Title: Homo sapiens SLC22A17 (Solute carrier family 22 member 17)

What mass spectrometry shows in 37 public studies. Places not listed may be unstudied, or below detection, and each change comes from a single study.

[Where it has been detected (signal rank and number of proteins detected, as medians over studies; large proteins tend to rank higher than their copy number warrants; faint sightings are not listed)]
• hippocampus — #1300 of 5300 (1 study)
• CA1 region of hippocampus — #1400 of 5300 (1 study)
• iPSC-derived midbrain dopaminergic neurons — #2600 of 6800 (2 studies, 1800 to 3400)
• cerebral cortex — #2900 of 6100 (2 studies, 2600 to 3200)
• perirhinal cortex — #2700 of 4900 (1 study)
• entorhinal cortex — #2900 of 4800 (1 study)
• iPSC-derived cortical neurons — #2800 of 4600 (1 study)
• induced neurons — #3900 of 8700 (2 studies, 2900 to 4900)
• COR-L24 cells — #3900 of 8500 (1 study)
• iPSC-derived neurons — #3500 of 6900 (3 studies, 1900 to 3800)
• temporal cortex — #3200 of 5300 (1 study)
• iPSC-derived dopaminergic neurons — #4100 of 8800 (1 study)
• cerebral organoids — #3500 of 5400 (1 study)
• SH-SY5Y cells — #4600 of 8700 (3 studies, 4600 to 5400)
• iPSC-derived astrocytes (Homo sapiens with JC polyomavirus) — #4500 of 7600 (1 study)
• IMR-90 cells — #4800 of 8500 (1 study)
• induced pluripotent stem cells — #4800 of 7800 (2 studies, 4200 to 5400)
• Mast97 cells — #5100 of 8700 (1 study)
• prefrontal cortex — #5200 of 8500 (1 study)
• MAST109 cells — #5500 of 8700 (1 study)
• hippocampal graft (Homo sapiens with Mus musculus) — #5200 of 7600 (1 study)
• KCNR cells — #5700 of 8700 (1 study)
• iPSC-derived neural cells — #5800 of 8300 (1 study)

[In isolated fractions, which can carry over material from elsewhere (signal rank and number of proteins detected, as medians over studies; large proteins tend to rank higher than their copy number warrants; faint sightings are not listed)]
• neuroblastoma xenograft, plasma membrane — #1100 of 4500 (1 study)
• NB-EBC1 cells, plasma membrane — #1300 of 5000 (1 study)

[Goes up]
• human cerebral organoids derived from stem cells; day 25 vs day 0 of differentiation: 1.8× (n=4)
• human cerebral organoids derived from stem cells; day 43 vs day 0 of differentiation: 1.9× (n=4)
• human cerebral organoids derived from stem cells; day 70 vs day 0 of differentiation: 1.8× (n=4)
• human cerebral organoids derived from stem cells; day 120 vs day 0 of differentiation: 1.7× (n=4)
• 10-week cortical organoids differentiated from human induced pluripotent stem cells vs human induced pluripotent stem cells (UCLiOO017-A-1 line); cortical organoids (BrainPhys medium) vs undifferentiated iPSCs: quantified only in BrainPhys organoid (n=3)
• human neural stem cells differentiated in culture for 14 days vs human neural stem cells in culture; 14 days of differentiation (PBS) vs undifferentiated: 1.7× (n=3)
• human HEK293T cells; chronic heat stress 39 °C for 4 days vs 37 °C, wild type: 2× (n=3)
• human hiPSC-derived Ngn2-induced neurons vs human hiPSCs; Ngn2-induced neurons (18 days) vs hiPSCs: quantified only in iN neurons (n=2)
• human iPSC-derived cells carrying doxycycline-inducible NGN2, cultured feeder-free; day 7 of neuronal induction vs undifferentiated iPSCs: 6.8× (n=3)
• human iPSC-derived cells carrying doxycycline-inducible NGN2, cultured feeder-free; day 14 of neuronal induction vs undifferentiated iPSCs: 6.9× (n=3)
• human KOLF2.1J iPSCs differentiated into neurons in culture; day 7 of neuronal differentiation vs undifferentiated iPSCs: 3.2× (n=5)
• human KOLF2.1J iPSCs differentiated into neurons in culture; day 10 of neuronal differentiation vs undifferentiated iPSCs: 3.6× (n=5)
• human KOLF2.1J iPSCs differentiated into neurons in culture; day 14 of neuronal differentiation vs undifferentiated iPSCs: 4.2× (n=5)
• human KOLF2.1J iPSCs differentiated into neurons in culture; day 21 of neuronal differentiation vs undifferentiated iPSCs: 5.5× (n=5)
• human KOLF2.1J iPSCs differentiated into neurons in culture; day 28 of neuronal differentiation vs undifferentiated iPSCs: 9.1× (n=5)
• human LUHMES cells differentiated towards neurons in culture; day 15 of differentiation vs day 0, wild type: quantified only in WT day 15 (n=3)
• human SH-SY5Y neuroblastoma cells; differentiated vs undifferentiated, wild type: quantified only in Diff WT (n=3)
• human SH-SY5Y neuroblastoma cells; retinoic acid then retinoic acid plus TPA in 10% FBS for 6 days vs undifferentiated: 2.3× (n=3)

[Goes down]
• human A549 cells; influenza A virus infection (18 h) vs mock: quantified only in mock (n=3)
• brain organoids derived from human induced pluripotent stem cells; prototypic OROV BeAn infection vs mock: 2.5× (n=3)
• brain organoids derived from human induced pluripotent stem cells; novel reassortant OROV infection vs mock: quantified only in Mock (n=3)
• embryoid bodies differentiated from human HS980 embryonic stem cells vs human HS980 embryonic stem cells; embryoid body differentiation vs undifferentiated stem cells: 1.4× (n=3)
• human HEK293T cells; chronic heat stress 39 °C for 1 day vs 37 °C, Hsp90α knockout: 1.6× (n=3)
• human Ff-I01 iPSCs differentiated into hepatocyte-like cells in 2D culture; day 13 of differentiation vs day 0 iPSCs: 1.6× (n=3)
• human Ff-I01 iPSCs differentiated into hepatocyte-like cells in 2D culture; day 21 of differentiation vs day 0 iPSCs: 2.8× (n=3)

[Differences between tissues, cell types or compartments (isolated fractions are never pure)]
• human neural stem cells; nucleus vs cytosol: 1.7× higher (n=4)